## Proteins in mouse tibialis anterior muscle extract depleted of acto-myosin (1 to 212 of 1275)

Tibialis anterior muscles from mice were lysed in a high-salt buffer, and the acto-myosin components were precipitated to enrich soluble and membrane-associated proteins. The material pools control muscles with muscles lacking obscurin, Obsl1 (deleted only in skeletal muscle), or both. Obscurin, a giant sarcomeric protein, and its smaller homolog Obsl1 help link the sarcomere to the sarcoplasmic reticulum and the muscle membrane.

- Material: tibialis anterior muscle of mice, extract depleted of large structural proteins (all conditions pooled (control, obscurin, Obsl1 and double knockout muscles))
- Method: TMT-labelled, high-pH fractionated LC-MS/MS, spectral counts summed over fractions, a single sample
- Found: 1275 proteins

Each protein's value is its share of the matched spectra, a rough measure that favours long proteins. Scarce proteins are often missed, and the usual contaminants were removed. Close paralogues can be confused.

| rank | gene or accession | description | share (%) |
| --- | --- | --- | --- |
| 1 | gi|6671762 | creatine kinase M-type | 4.8 |
| 2 | gi|6755256 | glycogen phosphorylase, muscle form | 2.8 |
| 3 | gi|67189167 | myosin-4 | 2.7 |
| 4 | gi|209862931 | beta-enolase | 2.2 |
| 5 | gi|359807367 | pyruvate kinase PKM isoform M1 | 2.1 |
| 6 | gi|31980648 | ATP synthase subunit beta, mitochondrial precursor | 1.8 |
| 7 | gi|6680748 | ATP synthase subunit alpha, mitochondrial precursor | 1.4 |
| 8 | gi|70778976 | phosphoglycerate kinase 1 | 1.4 |
| 9 | gi|124487139 | filamin-C isoform 1 | 1.3 |
| 10 | gi|31980767 | parvalbumin alpha | 1.3 |
| 11 | gi|31982861 | carbonic anhydrase 3 | 1.2 |
| 12 | gi|170763465 | myomesin-2 | 1.1 |
| 13 | gi|33563240 | actin, alpha skeletal muscle | 1.1 |
| 14 | gi|257743039 | L-lactate dehydrogenase A chain isoform 2 | 1.1 |
| 15 | gi|18079339 | aconitate hydratase, mitochondrial precursor | 1 |
| 16 | gi|227330633 | phosphoglucomutase-2 | 1 |
| 17 | gi|31982186 | malate dehydrogenase, mitochondrial precursor | 0.89 |
| 18 | gi|34328417 | sarcalumenin precursor | 0.86 |
| 19 | gi|148747424 | ADP/ATP translocase 1 | 0.86 |
| 20 | gi|38259206 | creatine kinase S-type, mitochondrial precursor | 0.84 |
| 21 | gi|227430322 | calsequestrin-1 precursor | 0.82 |
| 22 | gi|145279198 | myomesin-1 isoform 2 | 0.81 |
| 23 | gi|254553344 | ATP-dependent 6-phosphofructokinase, muscle type | 0.72 |
| 24 | gi|10946936 | adenylate kinase isoenzyme 1 isoform 1 | 0.71 |
| 25 | gi|6754036 | aspartate aminotransferase, mitochondrial | 0.66 |
| 26 | gi|31981690 | heat shock cognate 71 kDa protein | 0.65 |
| 27 | gi|226958349 | triosephosphate isomerase | 0.62 |
| 28 | gi|568987690 | LIM domain-binding protein 3 isoform X3 | 0.59 |
| 29 | gi|569007628 | neuroblast differentiation-associated protein AHNAK isoform X1 | 0.58 |
| 30 | gi|22267442 | cytochrome b-c1 complex subunit 2, mitochondrial precursor | 0.57 |
| 31 | gi|23956084 | very long-chain specific acyl-CoA dehydrogenase, mitochondrial precursor | 0.54 |
| 32 | gi|124486747 | glycogen debranching enzyme | 0.53 |
| 33 | gi|9256624 | phosphoglycerate mutase 2 | 0.52 |
| 34 | gi|254553458 | glucose-6-phosphate isomerase | 0.51 |
| 35 | gi|356582489 | 2-oxoglutarate dehydrogenase, mitochondrial isoform 3 | 0.5 |
| 36 | gi|22165384 | tubulin beta-4B chain | 0.5 |
| 37 | gi|46593021 | cytochrome b-c1 complex subunit 1, mitochondrial precursor | 0.5 |
| 38 | gi|54607098 | succinate dehydrogenase [ubiquinone] flavoprotein subunit, mitochondrial precursor | 0.49 |
| 39 | gi|1039736956 | voltage-dependent anion-selective channel protein 1 isoform X1 | 0.48 |
| 40 | gi|7949078 | myosin regulatory light chain 2, skeletal muscle isoform | 0.47 |
| 41 | gi|158966670 | annexin A6 isoform b | 0.47 |
| 42 | gi|256000780 | tropomyosin alpha-1 chain isoform Tpm1.1st | 0.47 |
| 43 | gi|40556608 | heat shock protein HSP 90-beta | 0.46 |
| 44 | gi|116517336 | four and a half LIM domains protein 1 isoform 2 | 0.44 |
| 45 | gi|18250284 | isocitrate dehydrogenase | 0.44 |
| 46 | gi|18152793 | pyruvate dehydrogenase E1 component subunit beta, mitochondrial precursor | 0.43 |
| 47 | gi|30409956 | sodium/potassium-transporting ATPase subunit alpha-2 precursor | 0.42 |
| 48 | gi|13385942 | citrate synthase, mitochondrial precursor | 0.42 |
| 49 | gi|163965357 | nascent polypeptide-associated complex subunit alpha isoform a | 0.4 |
| 50 | gi|6679261 | pyruvate dehydrogenase E1 component subunit alpha, somatic form, mitochondrial precursor | 0.38 |
| 51 | gi|27369581 | calcium-binding mitochondrial carrier protein Aralar1 | 0.37 |
| 52 | gi|160298209 | aspartate aminotransferase, cytoplasmic | 0.37 |
| 53 | gi|33859482 | elongation factor 2 | 0.36 |
| 54 | gi|226823367 | fumarate hydratase, mitochondrial precursor | 0.35 |
| 55 | gi|1039782744 | long-chain-fatty-acid--CoA ligase 1 isoform X1 | 0.34 |
| 56 | gi|31560022 | glycogen [starch] synthase, muscle | 0.34 |
| 57 | gi|162461907 | stress-70 protein, mitochondrial | 0.34 |
| 58 | gi|345842335 | obscurin isoform 1 | 0.33 |
| 59 | gi|6753810 | fatty acid-binding protein, heart | 0.33 |
| 60 | gi|33859811 | trifunctional enzyme subunit alpha, mitochondrial precursor | 0.33 |
| 61 | gi|29126205 | 3-ketoacyl-CoA thiolase, mitochondrial | 0.32 |
| 62 | gi|55741460 | protein DJ-1 | 0.31 |
| 63 | gi|257796245 | dihydrolipoyllysine-residue acetyltransferase component of pyruvate dehydrogenase complex, mitochondrial | 0.31 |
| 64 | gi|754170607 | ATP synthase F(0) complex subunit B1, mitochondrial isoform 2 | 0.3 |
| 65 | gi|6753966 | glycerol-3-phosphate dehydrogenase | 0.3 |
| 66 | gi|568915592 | isocitrate dehydrogenase | 0.3 |
| 67 | gi|229892316 | NADH-ubiquinone oxidoreductase 75 kDa subunit, mitochondrial precursor | 0.29 |
| 68 | gi|183396771 | 60 kDa heat shock protein, mitochondrial | 0.29 |
| 69 | gi|568966988 | phosphate carrier protein, mitochondrial isoform X1 | 0.29 |
| 70 | gi|225543319 | transitional endoplasmic reticulum ATPase | 0.28 |
| 71 | gi|31982856 | dihydrolipoyl dehydrogenase, mitochondrial precursor | 0.28 |
| 72 | gi|568966303 | myosin-binding protein C, slow-type isoform X2 | 0.28 |
| 73 | gi|31982520 | long-chain specific acyl-CoA dehydrogenase, mitochondrial precursor | 0.27 |
| 74 | gi|1039735975 | myosin-1 isoform X1 | 0.26 |
| 75 | gi|224922803 | glycerol-3-phosphate dehydrogenase, mitochondrial precursor | 0.25 |
| 76 | gi|134288917 | cytoplasmic dynein 1 heavy chain 1 | 0.25 |
| 77 | gi|268370244 | myosin-binding protein C, fast-type | 0.25 |
| 78 | gi|23346461 | NADH dehydrogenase [ubiquinone] iron-sulfur protein 2, mitochondrial precursor | 0.25 |
| 79 | gi|1039746309 | protein NDRG2 isoform X1 | 0.25 |
| 80 | gi|227500281 | electron transfer flavoprotein subunit alpha, mitochondrial | 0.24 |
| 81 | gi|6681273 | elongation factor 1-alpha 2 | 0.24 |
| 82 | gi|568941957 | dysferlin isoform X5 | 0.24 |
| 83 | gi|1039771202 | trifunctional enzyme subunit beta, mitochondrial isoform X1 | 0.24 |
| 84 | gi|568907654 | tubulin alpha-4A chain isoform X1 | 0.23 |
| 85 | gi|162287165 | carnitine O-palmitoyltransferase 1, muscle isoform | 0.23 |
| 86 | gi|6678371 | troponin C, skeletal muscle | 0.23 |
| 87 | gi|6680618 | medium-chain specific acyl-CoA dehydrogenase, mitochondrial precursor | 0.23 |
| 88 | gi|145301549 | hemoglobin alpha, adult chain 2 | 0.23 |
| 89 | gi|1039776044 | MICOS complex subunit Mic60 isoform X5 | 0.23 |
| 90 | gi|6755891 | mesotrypsin precursor | 0.23 |
| 91 | gi|569004272 | myotilin isoform X2 | 0.22 |
| 92 | gi|6680345 | isocitrate dehydrogenase | 0.21 |
| 93 | gi|6671519 | adenylosuccinate synthetase isozyme 1 | 0.21 |
| 94 | gi|42415475 | protein disulfide-isomerase precursor | 0.21 |
| 95 | gi|21359820 | myoglobin | 0.21 |
| 96 | gi|31543942 | vinculin | 0.2 |
| 97 | gi|1039756067 | myc box-dependent-interacting protein 1 isoform X8 | 0.2 |
| 98 | gi|21450129 | acetyl-CoA acetyltransferase, mitochondrial precursor | 0.2 |
| 99 | gi|21313536 | dihydrolipoyllysine-residue succinyltransferase component of 2-oxoglutarate dehydrogenase complex, mitochondrial | 0.2 |
| 100 | gi|255759941 | serpin B6 isoform a | 0.2 |
| 101 | gi|7304855 | alpha-actinin-3 | 0.19 |
| 102 | gi|1039733922 | ATP synthase subunit delta, mitochondrial isoform X1 | 0.19 |
| 103 | gi|153792586 | striated muscle-specific serine/threonine-protein kinase isoform 1 | 0.18 |
| 104 | gi|254540166 | 78 kDa glucose-regulated protein precursor | 0.18 |
| 105 | gi|17975508 | 1,4-alpha-glucan-branching enzyme | 0.18 |
| 106 | gi|148747546 | serine protease inhibitor A3K precursor | 0.18 |
| 107 | gi|1039777988 | troponin T, fast skeletal muscle isoform X26 | 0.18 |
| 108 | gi|20330802 | serotransferrin precursor | 0.17 |
| 109 | gi|651165917 | cytochrome c oxidase subunit 4 isoform 1, mitochondrial isoform 1 | 0.17 |
| 110 | gi|6755965 | voltage-dependent anion-selective channel protein 2 | 0.17 |
| 111 | gi|21450157 | LIM and cysteine-rich domains protein 1 | 0.17 |
| 112 | gi|254588014 | electron transfer flavoprotein-ubiquinone oxidoreductase, mitochondrial precursor | 0.16 |
| 113 | gi|134031976 | leucine-rich PPR motif-containing protein, mitochondrial precursor | 0.16 |
| 114 | gi|209862989 | ubiquitin-like modifier-activating enzyme 1 isoform 2 | 0.16 |
| 115 | gi|163838641 | ATP synthase subunit gamma, mitochondrial isoform a | 0.16 |
| 116 | gi|13385006 | cytochrome c1, heme protein, mitochondrial | 0.15 |
| 117 | gi|34538601 | cytochrome c oxidase subunit II (mitochondrion) | 0.15 |
| 118 | gi|6678083 | alpha-1-antitrypsin 1-3 precursor | 0.15 |
| 119 | gi|19526814 | NADH dehydrogenase [ubiquinone] flavoprotein 1, mitochondrial precursor | 0.15 |
| 120 | gi|124486622 | voltage-dependent L-type calcium channel subunit alpha-1S isoform 2 | 0.15 |
| 121 | gi|568911608 | bifunctional glutamate/proline--tRNA ligase isoform X1 | 0.15 |
| 122 | gi|158853992 | alpha-enolase | 0.15 |
| 123 | gi|34328286 | succinate dehydrogenase [ubiquinone] iron-sulfur subunit, mitochondrial precursor | 0.14 |
| 124 | gi|236461014 | histone-lysine N-methyltransferase Smyd1 isoform 1 | 0.14 |
| 125 | gi|170650625 | PDZ and LIM domain protein 5 isoform ENH3b | 0.14 |
| 126 | gi|145046267 | ryanodine receptor 1 | 0.14 |
| 127 | gi|84794552 | phosphatidylethanolamine-binding protein 1 | 0.14 |
| 128 | gi|33859690 | ubiquinone biosynthesis protein COQ9, mitochondrial precursor | 0.14 |
| 129 | gi|11875203 | tropomyosin beta chain isoform Tpm2.2st | 0.14 |
| 130 | gi|121247302 | tripartite motif-containing protein 72 | 0.13 |
| 131 | gi|38142460 | electron transfer flavoprotein subunit beta | 0.13 |
| 132 | gi|144922615 | protein phosphatase 1 regulatory subunit 3A | 0.13 |
| 133 | gi|312222784 | voltage-dependent anion-selective channel protein 3 isoform 1 | 0.13 |
| 134 | gi|225579033 | isocitrate dehydrogenase | 0.13 |
| 135 | gi|14149635 | fatty acid-binding protein, adipocyte | 0.13 |
| 136 | gi|31982522 | short-chain specific acyl-CoA dehydrogenase, mitochondrial precursor | 0.13 |
| 137 | gi|568937378 | CAP-Gly domain-containing linker protein 1 isoform X6 | 0.13 |
| 138 | gi|160707894 | aldose reductase | 0.13 |
| 139 | gi|124487329 | kelch-like protein 41 | 0.12 |
| 140 | gi|568921987 | synaptophysin-like protein 2 isoform X1 | 0.12 |
| 141 | gi|255958286 | succinyl-CoA ligase | 0.12 |
| 142 | gi|6680836 | calreticulin precursor | 0.12 |
| 143 | gi|34538600 | cytochrome c oxidase subunit I (mitochondrion) | 0.12 |
| 144 | gi|22122651 | pre-B-cell leukemia transcription factor-interacting protein 1 | 0.12 |
| 145 | gi|6755054 | phosphorylase b kinase gamma catalytic chain, skeletal muscle/heart isoform | 0.12 |
| 146 | gi|171906557 | protein-arginine deiminase type-2 | 0.12 |
| 147 | gi|13195624 | NADH dehydrogenase [ubiquinone] 1 alpha subcomplex subunit 10, mitochondrial precursor | 0.12 |
| 148 | gi|162138915 | carnitine O-palmitoyltransferase 2, mitochondrial precursor | 0.12 |
| 149 | gi|163644275 | myosin light chain kinase 2, skeletal/cardiac muscle | 0.11 |
| 150 | gi|6680027 | glutamate dehydrogenase 1, mitochondrial precursor | 0.11 |
| 151 | gi|110625979 | elongation factor 1-gamma | 0.11 |
| 152 | gi|299758443 | decorin preproprotein | 0.11 |
| 153 | gi|226693339 | voltage-dependent L-type calcium channel subunit beta-1 isoform D | 0.11 |
| 154 | gi|819023691 | NAD(P) transhydrogenase, mitochondrial isoform 2 | 0.11 |
| 155 | gi|6806903 | sarcoplasmic/endoplasmic reticulum calcium ATPase 2 isoform a | 0.11 |
| 156 | gi|7657558 | SH3 domain-binding glutamic acid-rich protein | 0.11 |
| 157 | gi|256773195 | cardiomyopathy-associated protein 5 | 0.11 |
| 158 | gi|568958767 | alpha-crystallin B chain isoform X1 | 0.11 |
| 159 | gi|10181140 | junctophilin-1 | 0.11 |
| 160 | gi|116089273 | rab GDP dissociation inhibitor beta | 0.11 |
| 161 | gi|6679567 | polymerase I and transcript release factor | 0.11 |
| 162 | gi|68226731 | puromycin-sensitive aminopeptidase | 0.11 |
| 163 | gi|116014342 | basigin isoform 2 precursor | 0.11 |
| 164 | gi|158631246 | NADH dehydrogenase [ubiquinone] 1 beta subcomplex subunit 11, mitochondrial | 0.1 |
| 165 | gi|29244166 | SH3 and cysteine-rich domain-containing protein 3 | 0.1 |
| 166 | gi|116089322 | lon protease homolog, mitochondrial precursor | 0.1 |
| 167 | gi|1039792199 | microtubule-associated protein 4 isoform X2 | 0.1 |
| 168 | gi|18266680 | succinyl-CoA:3-ketoacid coenzyme A transferase 1, mitochondrial precursor | 0.1 |
| 169 | gi|6681095 | cytochrome c, somatic | 0.1 |
| 170 | gi|112181167 | complement component 1 Q subcomponent-binding protein, mitochondrial | 0.1 |
| 171 | gi|6754976 | peroxiredoxin-1 | 0.1 |
| 172 | gi|19527258 | methylmalonate-semialdehyde dehydrogenase [acylating], mitochondrial isoform 1 precursor | 0.1 |
| 173 | gi|112293266 | heat shock 70 kDa protein 4 | 0.1 |
| 174 | gi|594150372 | apoptosis-inducing factor 1, mitochondrial isoform 2 | 0.1 |
| 175 | gi|28201978 | pyruvate dehydrogenase protein X component, mitochondrial | 0.098 |
| 176 | gi|157041252 | perilipin-4 | 0.098 |
| 177 | gi|13195690 | ubiquitin-40S ribosomal protein S27a precursor | 0.097 |
| 178 | gi|112293264 | protein disulfide-isomerase A3 precursor | 0.097 |
| 179 | gi|7305121 | glycogenin-1 | 0.096 |
| 180 | gi|13385168 | cytochrome b-c1 complex subunit Rieske, mitochondrial | 0.096 |
| 181 | gi|158937312 | heat shock protein beta-1 | 0.094 |
| 182 | gi|6678674 | L-lactate dehydrogenase B chain isoform Ldhb | 0.094 |
| 183 | gi|6753036 | aldehyde dehydrogenase, mitochondrial isoform 1 precursor | 0.094 |
| 184 | gi|125628654 | aspartyl/asparaginyl beta-hydroxylase isoform 2 | 0.093 |
| 185 | gi|160333372 | lumican precursor | 0.092 |
| 186 | gi|21313144 | obg-like ATPase 1 isoform a | 0.092 |
| 187 | gi|10947010 | junctophilin-2 | 0.092 |
| 188 | gi|6680832 | calmodulin | 0.092 |
| 189 | gi|6753556 | cathepsin D precursor | 0.092 |
| 190 | gi|31542970 | heat shock protein beta-7 | 0.092 |
| 191 | gi|55742711 | EH domain-containing protein 2 | 0.092 |
| 192 | gi|19882201 | 26S proteasome non-ATPase regulatory subunit 2 | 0.092 |
| 193 | gi|226958579 | von Willebrand factor A domain-containing protein 8 isoform 1 precursor | 0.09 |
| 194 | gi|114431240 | AMP deaminase 1 | 0.09 |
| 195 | gi|1039790587 | NADH dehydrogenase [ubiquinone] 1 alpha subcomplex subunit 13 isoform X5 | 0.09 |
| 196 | gi|160333229 | calpain-1 catalytic subunit | 0.089 |
| 197 | gi|51491845 | clathrin heavy chain 1 | 0.089 |
| 198 | gi|10181184 | ATP synthase subunit f, mitochondrial | 0.088 |
| 199 | gi|20070420 | ES1 protein homolog, mitochondrial precursor | 0.087 |
| 200 | gi|111038118 | hydroxyacyl-coenzyme A dehydrogenase, mitochondrial precursor | 0.087 |
| 201 | gi|281485615 | NADH dehydrogenase [ubiquinone] iron-sulfur protein 4, mitochondrial | 0.087 |
| 202 | gi|21312994 | mitochondrial 2-oxoglutarate/malate carrier protein | 0.087 |
| 203 | gi|93102417 | glycine--tRNA ligase | 0.087 |
| 204 | gi|20070412 | ATP synthase subunit O, mitochondrial precursor | 0.085 |
| 205 | gi|251823939 | protein-cysteine N-palmitoyltransferase HHAT-like protein | 0.085 |
| 206 | gi|61888838 | 3-hydroxyacyl-CoA dehydrogenase type-2 | 0.084 |
| 207 | gi|125347376 | filamin-A isoform 1 | 0.084 |
| 208 | gi|226958463 | synaptopodin-2 | 0.084 |
| 209 | gi|6680690 | thioredoxin-dependent peroxide reductase, mitochondrial precursor | 0.083 |
| 210 | gi|568954913 | PDZ and LIM domain protein 3 isoform X1 | 0.083 |
| 211 | gi|29788764 | adenylosuccinate lyase | 0.08 |
| 212 | gi|157951700 | calsequestrin-2 precursor | 0.079 |

Creatine kinase leads the list, followed by glycogen phosphorylase, beta-enolase, pyruvate kinase and other glycolytic enzymes. Together with the fast myosin-4 (type IIb) and parvalbumin, this matches the fast, largely glycolytic fibres of the tibialis anterior. Sarcoplasmic reticulum proteins such as sarcalumenin and calsequestrin-1 are also prominent.